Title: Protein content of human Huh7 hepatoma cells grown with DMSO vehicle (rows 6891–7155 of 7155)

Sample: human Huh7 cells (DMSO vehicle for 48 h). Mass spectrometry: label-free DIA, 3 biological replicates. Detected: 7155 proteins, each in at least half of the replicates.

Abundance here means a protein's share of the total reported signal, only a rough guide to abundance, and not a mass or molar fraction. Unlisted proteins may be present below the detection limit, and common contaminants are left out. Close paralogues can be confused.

gene,description,share (ppm),found_in
TMEM175,Endosomal/lysosomal proton channel TMEM175,5.1,3/3
BTRC,F-box/WD repeat-containing protein 1A,5.1,3/3
RAB17,Ras-related protein Rab-17,5,3/3
KDM4C,Lysine-specific demethylase 4C,5,2/3
KDM5B,Lysine-specific demethylase 5B,5,2/3
FCSK,L-fucose kinase,5,3/3
ARHGAP32,Rho GTPase-activating protein 32,5,3/3
MRNIP,MRN complex-interacting protein,5,3/3
NFE2L1,Endoplasmic reticulum membrane sensor NFE2L1,5,3/3
HSD3B1,3 beta-hydroxysteroid dehydrogenase/Delta 5-->4-isomerase type 1,4.9,3/3
MLLT10,Protein AF-10,4.9,3/3
RASAL1,RasGAP-activating-like protein 1,4.9,3/3
BLTP2,Bridge-like lipid transfer protein family member 2,4.9,3/3
GPR180,Integral membrane protein GPR180,4.9,3/3
PRR12,Proline-rich protein 12,4.9,3/3
TK2,"Thymidine kinase 2, mitochondrial",4.9,3/3
S100PBP,S100P-binding protein,4.9,3/3
IFRD2,Interferon-related developmental regulator 2,4.9,3/3
MORC4,MORC family CW-type zinc finger protein 4,4.9,3/3
ZBTB33,Transcriptional regulator Kaiso,4.9,3/3
FLCN,Folliculin,4.9,3/3
ADGRE2,Adhesion G protein-coupled receptor E2,4.9,3/3
PSD3,PH and SEC7 domain-containing protein 3,4.8,3/3
VEZT,Vezatin,4.8,3/3
SFT2D3,Vesicle transport protein SFT2C,4.8,3/3
PGGHG,Protein-glucosylgalactosylhydroxylysine glucosidase,4.8,3/3
PRICKLE3,Prickle planar cell polarity protein 3,4.8,3/3
RBKS,Ribokinase,4.8,3/3
DENND2D,DENN domain-containing protein 2D,4.8,2/3
ZNF768,Zinc finger protein 768,4.8,3/3
FBXL17,F-box/LRR-repeat protein 17,4.7,3/3
RARG,Retinoic acid receptor gamma,4.7,2/3
SEMA3B,Semaphorin-3B,4.7,2/3
BTBD10,BTB/POZ domain-containing protein 10,4.7,3/3
THTPA,Thiamine-triphosphatase,4.7,3/3
CRYBG3,Very large A-kinase anchor protein,4.6,2/3
TMLHE,"Trimethyllysine dioxygenase, mitochondrial",4.6,3/3
CLK2,Dual specificity protein kinase CLK2,4.6,2/3
KLHL22,Kelch-like protein 22,4.6,3/3
TRIM16,Tripartite motif-containing protein 16,4.6,2/3
ICAM5,Intercellular adhesion molecule 5,4.6,3/3
ZNF827,Zinc finger protein 827,4.6,3/3
MTCL2,Microtubule cross-linking factor 2,4.6,3/3
ZNF770,Zinc finger protein 770,4.6,3/3
ARMC5,Armadillo repeat-containing protein 5,4.6,3/3
USB1,U6 snRNA phosphodiesterase 1,4.6,3/3
PXMP4,Peroxisomal membrane protein 4,4.5,3/3
GLDC,"Glycine dehydrogenase (decarboxylating), mitochondrial",4.5,2/3
ABHD13,Protein ABHD13,4.5,3/3
TANGO6,Transport and Golgi organization protein 6 homolog,4.5,3/3
SSH2,Protein phosphatase Slingshot homolog 2,4.5,3/3
ZNF131,Zinc finger protein 131,4.5,3/3
ZSCAN26,Zinc finger and SCAN domain-containing protein 26,4.5,2/3
ANGEL2,Protein angel homolog 2,4.5,3/3
CENPL,Centromere protein L,4.4,3/3
C6orf132,Uncharacterized protein C6orf132,4.4,3/3
MFSD6,Major facilitator superfamily domain-containing protein 6,4.4,3/3
CNTN1,Contactin-1,4.4,3/3
VAMP4,Vesicle-associated membrane protein 4,4.4,2/3
DHRS13,Dehydrogenase/reductase SDR family member 13,4.4,3/3
STYX,Serine/threonine/tyrosine-interacting protein,4.4,2/3
CRIM1,Cysteine-rich motor neuron 1 protein,4.4,3/3
SLC39A9,Zinc transporter ZIP9,4.4,3/3
MTHFR,Methylenetetrahydrofolate reductase (NADPH),4.3,3/3
ATF6,Cyclic AMP-dependent transcription factor ATF-6 alpha,4.3,3/3
SPRYD3,SPRY domain-containing protein 3,4.3,2/3
ZNF445,Zinc finger protein 445,4.3,3/3
USP25,Ubiquitin carboxyl-terminal hydrolase 25,4.3,3/3
AP4B1,AP-4 complex subunit beta-1,4.3,3/3
CERS5,Ceramide synthase 5,4.3,3/3
MKNK1,MAP kinase-interacting serine/threonine-protein kinase 1,4.3,3/3
FBXO9,F-box only protein 9,4.2,3/3
CRTC3,CREB-regulated transcription coactivator 3,4.2,3/3
ADAM22,Disintegrin and metalloproteinase domain-containing protein 22,4.2,3/3
ATL1,Atlastin-1,4.2,3/3
KLHL42,Kelch-like protein 42,4.2,2/3
KDM6A,Lysine-specific demethylase 6A,4.2,3/3
ANKRD13A,Ankyrin repeat domain-containing protein 13A,4.2,3/3
CELSR1,Cadherin EGF LAG seven-pass G-type receptor 1,4.1,3/3
ARHGEF10L,Rho guanine nucleotide exchange factor 10-like protein,4.1,3/3
ZNF330,Zinc finger protein 330,4.1,3/3
EPN3,Epsin-3,4.1,2/3
SLC7A6,Y+L amino acid transporter 2,4.1,3/3
SLC43A2,Large neutral amino acids transporter small subunit 4,4.1,3/3
SLC25A39,Mitochondrial glutathione transporter SLC25A39,4.1,3/3
KCNAB2,Voltage-gated potassium channel subunit beta-2,4.1,3/3
ARL4A,ADP-ribosylation factor-like protein 4A,4.1,3/3
MCM10,Protein MCM10 homolog,4.1,3/3
HYI,Putative hydroxypyruvate isomerase,4.1,2/3
PER1,Period circadian protein homolog 1,4.1,3/3
FTL,Ferritin light chain,4.1,3/3
SEMA7A,Semaphorin-7A,4.1,3/3
MYRF,Myelin regulatory factor,4,3/3
CGREF1,Cell growth regulator with EF hand domain protein 1,4,3/3
DNAAF2,Protein kintoun,4,3/3
MTRR,Methionine synthase reductase,4,3/3
SH3BGRL2,SH3 domain-binding glutamic acid-rich-like protein 2,4,2/3
S100A3,Protein S100-A3,4,2/3
SHROOM1,Protein Shroom1,4,3/3
PJA1,E3 ubiquitin-protein ligase Praja-1,3.9,3/3
FAM3A,Protein FAM3A,3.9,3/3
ZZZ3,ZZ-type zinc finger-containing protein 3,3.9,3/3
PLIN2,Perilipin-2,3.9,3/3
D2HGDH,"D-2-hydroxyglutarate dehydrogenase, mitochondrial",3.9,2/3
KXD1,KxDL motif-containing protein 1,3.9,3/3
PRKAR1B,cAMP-dependent protein kinase type I-beta regulatory subunit,3.9,2/3
MIGA1,Mitoguardin 1,3.9,3/3
GNPTG,N-acetylglucosamine-1-phosphotransferase subunit gamma,3.9,3/3
LZTR1,Leucine-zipper-like transcriptional regulator 1,3.9,3/3
STX2,Syntaxin-2,3.9,3/3
MSANTD2,Myb/SANT-like DNA-binding domain-containing protein 2,3.8,3/3
DHRSX,Polyprenol dehydrogenase,3.8,3/3
PYROXD2,Pyridine nucleotide-disulfide oxidoreductase domain-containing protein 2,3.8,3/3
MIER3,Mesoderm induction early response protein 3,3.8,3/3
FAHD2B,"Oxaloacetate tautomerase FAHD2B, mitochondrial",3.8,3/3
PPIP5K1,Inositol hexakisphosphate and diphosphoinositol-pentakisphosphate kinase 1,3.8,3/3
TAB3,TGF-beta-activated kinase 1 and MAP3K7-binding protein 3,3.8,3/3
ZNF429,Zinc finger protein 429,3.8,2/3
TRAF7,E3 ubiquitin-protein ligase TRAF7,3.7,3/3
HCFC2,Host cell factor 2,3.7,3/3
CENPH,Centromere protein H,3.7,3/3
ABCC3,ATP-binding cassette sub-family C member 3,3.7,3/3
SCNN1A,Epithelial sodium channel subunit alpha,3.7,2/3
TXNDC11,Thioredoxin domain-containing protein 11,3.7,3/3
KAT5,Histone acetyltransferase KAT5,3.7,3/3
RC3H2,Roquin-2,3.7,3/3
C2CD4C,C2 calcium-dependent domain-containing protein 4C,3.7,3/3
CDC45,Cell division control protein 45 homolog,3.7,2/3
ABL2,Tyrosine-protein kinase ABL2,3.6,2/3
PHF19,PHD finger protein 19,3.6,3/3
PPP1R15B,Protein phosphatase 1 regulatory subunit 15B,3.6,2/3
DAB2,Disabled homolog 2,3.6,2/3
ASXL1,Polycomb group protein ASXL1,3.6,2/3
ANKRD52,Serine/threonine-protein phosphatase 6 regulatory ankyrin repeat subunit C,3.6,2/3
C9orf72,Guanine nucleotide exchange factor C9orf72,3.6,3/3
SPHK2,Sphingosine kinase 2,3.6,2/3
TMCC1,Transmembrane and coiled-coil domains protein 1,3.5,3/3
EPC2,Enhancer of polycomb homolog 2,3.5,3/3
DNASE1L1,Deoxyribonuclease-1-like 1,3.5,3/3
ZNF250,Zinc finger protein 250,3.5,3/3
ARSD,Arylsulfatase D,3.5,2/3
PIK3C2B,Phosphatidylinositol 4-phosphate 3-kinase C2 domain-containing subunit beta,3.5,2/3
SYNJ1,Synaptojanin-1,3.5,2/3
MAP3K21,Mitogen-activated protein kinase kinase kinase 21,3.5,2/3
RGP1,RAB6A-GEF complex partner protein 2,3.5,3/3
RUFY3,Protein RUFY3,3.5,2/3
LRRC14,Leucine-rich repeat-containing protein 14,3.4,3/3
ZFYVE28,Lateral signaling target protein 2 homolog,3.4,3/3
ANKRD49,Ankyrin repeat domain-containing protein 49,3.4,3/3
ULBP3,UL16-binding protein 3,3.4,2/3
RUNDC1,RUN domain-containing protein 1,3.3,2/3
MYSM1,Deubiquitinase MYSM1,3.3,3/3
GGACT,Gamma-glutamylaminecyclotransferase,3.3,3/3
HS6ST2,Heparan-sulfate 6-O-sulfotransferase 2,3.3,3/3
SMUG1,Single-strand selective monofunctional uracil DNA glycosylase,3.3,3/3
UBN2,Ubinuclein-2,3.3,3/3
TMEM62,Transmembrane protein 62,3.3,3/3
ZBTB1,Zinc finger and BTB domain-containing protein 1,3.3,2/3
RWDD2A,RWD domain-containing protein 2A,3.3,2/3
TMEM44,Transmembrane protein 44,3.3,2/3
KATNBL1,KATNB1-like protein 1,3.2,2/3
ZFYVE1,Zinc finger FYVE domain-containing protein 1,3.2,3/3
MAP3K5,Mitogen-activated protein kinase kinase kinase 5,3.2,3/3
RNF34,E3 ubiquitin-protein ligase RNF34,3.2,2/3
TSPYL2,Testis-specific Y-encoded-like protein 2,3.2,2/3
ZFP36,mRNA decay activator protein ZFP36,3.2,3/3
TOPORS,E3 ubiquitin-protein ligase Topors,3.2,2/3
SENP7,Sentrin-specific protease 7,3.1,2/3
TSC1,Hamartin,3.1,3/3
ITPKC,Inositol-trisphosphate 3-kinase C,3.1,2/3
WEE1,Wee1-like protein kinase,3.1,2/3
DNAJC25,DnaJ homolog subfamily C member 25,3.1,2/3
CCNB2,G2/mitotic-specific cyclin-B2,3,3/3
ARFGEF3,Brefeldin A-inhibited guanine nucleotide-exchange protein 3,3,3/3
AASS,"Alpha-aminoadipic semialdehyde synthase, mitochondrial",3,2/3
INO80B,INO80 complex subunit B,3,2/3
GRB10,Growth factor receptor-bound protein 10,3,2/3
GSTCD,Glutathione S-transferase C-terminal domain-containing protein,3,3/3
SIDT2,SID1 transmembrane family member 2,2.9,2/3
ARHGAP11A,Rho GTPase-activating protein 11A,2.9,3/3
BMPR1A,Bone morphogenetic protein receptor type-1A,2.9,2/3
TIGD2,Tigger transposable element-derived protein 2,2.9,2/3
PYROXD1,Pyridine nucleotide-disulfide oxidoreductase domain-containing protein 1,2.9,2/3
DPY19L3,Protein C-mannosyl-transferase DPY19L3,2.9,2/3
ARID5B,AT-rich interactive domain-containing protein 5B,2.9,3/3
MGAT5,"Alpha-1,6-mannosylglycoprotein 6-beta-N-acetylglucosaminyltransferase A",2.9,2/3
PLD6,Mitochondrial cardiolipin hydrolase,2.8,2/3
RAD9A,Cell cycle checkpoint control protein RAD9A,2.8,3/3
ZMIZ2,Zinc finger MIZ domain-containing protein 2,2.8,2/3
MMAA,"Methylmalonic aciduria type A protein, mitochondrial",2.8,2/3
KLHL18,Kelch-like protein 18,2.8,2/3
CLASRP,CLK4-associating serine/arginine rich protein,2.8,2/3
SPRED2,"Sprouty-related, EVH1 domain-containing protein 2",2.8,2/3
OASL,2'-5'-oligoadenylate synthase-like protein,2.7,3/3
WASHC2C,WASH complex subunit 2C,2.7,3/3
TMEM131L,Transmembrane protein 131-like,2.7,2/3
SENP5,Sentrin-specific protease 5,2.7,3/3
PAQR7,Membrane progestin receptor alpha,2.7,2/3
CHD6,Chromodomain-helicase-DNA-binding protein 6,2.6,2/3
BICRA,BRD4-interacting chromatin-remodeling complex-associated protein,2.6,3/3
ASIC1,Acid-sensing ion channel 1,2.6,2/3
SKIL,Ski-like protein,2.5,3/3
HMGCR,3-hydroxy-3-methylglutaryl-coenzyme A reductase,2.5,3/3
PSMB10,Proteasome subunit beta type-10,2.5,2/3
VASN,Vasorin,2.5,2/3
ZNF106,Zinc finger protein 106,2.5,2/3
NPRL2,GATOR1 complex protein NPRL2,2.5,2/3
RCBTB1,RCC1 and BTB domain-containing protein 1,2.5,3/3
SLC25A38,Mitochondrial glycine transporter,2.5,2/3
VWA1,von Willebrand factor A domain-containing protein 1,2.4,3/3
ZNF580,Zinc finger protein 580,2.4,3/3
DMXL2,DmX-like protein 2,2.4,2/3
FASTKD3,"FAST kinase domain-containing protein 3, mitochondrial",2.4,2/3
BRF2,Transcription factor IIIB 50 kDa subunit,2.4,3/3
GTF2IRD1,General transcription factor II-I repeat domain-containing protein 1,2.4,2/3
TNK2,Activated CDC42 kinase 1,2.3,2/3
TTC7A,Tetratricopeptide repeat protein 7A,2.3,3/3
UHMK1,Serine/threonine-protein kinase Kist,2.3,3/3
IFRD1,Interferon-related developmental regulator 1,2.3,3/3
CRAMP1,Protein cramped-like,2.3,2/3
TPCN1,Two pore channel protein 1,2.3,2/3
FAM110C,Protein FAM110C,2.3,2/3
KRTCAP3,Keratinocyte-associated protein 3,2.3,2/3
KANK1,KN motif and ankyrin repeat domain-containing protein 1,2.3,2/3
DGKQ,Diacylglycerol kinase theta,2.3,3/3
GABPB1,GA-binding protein subunit beta-1,2.3,2/3
CNST,Consortin,2.2,2/3
PTS,6-pyruvoyl tetrahydrobiopterin synthase,2.2,3/3
SDCCAG8,Serologically defined colon cancer antigen 8,2.2,2/3
PTPN13,Tyrosine-protein phosphatase non-receptor type 13,2.2,2/3
ASB3,Ankyrin repeat and SOCS box protein 3,2.1,2/3
IFT88,Intraflagellar transport protein 88 homolog,2.1,2/3
METTL9,Protein-L-histidine N-pros-methyltransferase,2.1,2/3
CMIP,C-Maf-inducing protein,2.1,2/3
MON1B,Vacuolar fusion protein MON1 homolog B,2.1,2/3
BBC3,"Bcl-2-binding component 3, isoforms 1/2",2.1,2/3
TUFT1,Tuftelin,2.1,2/3
NUDT7,Peroxisomal coenzyme A diphosphatase NUDT7,2,3/3
HLA-DRA,"HLA class II histocompatibility antigen, DR alpha chain",2,3/3
PACSIN1,Protein kinase C and casein kinase substrate in neurons protein 1,2,2/3
FBXO46,F-box only protein 46,2,3/3
IFIT3,Interferon-induced protein with tetratricopeptide repeats 3,1.9,2/3
TTC12,Tetratricopeptide repeat protein 12,1.9,3/3
TRMT10A,tRNA methyltransferase 10 homolog A,1.9,2/3
TULP3,Tubby-related protein 3,1.9,2/3
SYBU,Syntabulin,1.9,2/3
SNAPC4,snRNA-activating protein complex subunit 4,1.8,2/3
ARL4D,ADP-ribosylation factor-like protein 4D,1.8,2/3
ATM,Serine-protein kinase ATM,1.8,3/3
SNX14,Sorting nexin-14,1.7,2/3
SLC36A1,Proton-coupled amino acid transporter 1,1.7,2/3
ICOSLG,ICOS ligand,1.7,2/3
ZFP64,Zinc finger protein 64,1.6,2/3
KLHL9,Kelch-like protein 9,1.6,3/3
NR1H2,Oxysterols receptor LXR-beta,1.5,2/3
ABCG2,Broad substrate specificity ATP-binding cassette transporter ABCG2,1.4,2/3
NPHP4,Nephrocystin-4,1.4,2/3
MTERF1,"Transcription termination factor 1, mitochondrial",1.3,3/3
FAM171A1,Protein FAM171A1,1.3,2/3
RGL2,Ral guanine nucleotide dissociation stimulator-like 2,1.3,2/3
ANTKMT,Adenine nucleotide translocase lysine N-methyltransferase,1.2,2/3
PET117,"Protein PET117 homolog, mitochondrial",1.1,2/3
CAVIN2,Caveolae-associated protein 2,0.91,2/3
LENG9,Leukocyte receptor cluster member 9,0.85,2/3
SLC29A2,Equilibrative nucleoside transporter 2,0.6,2/3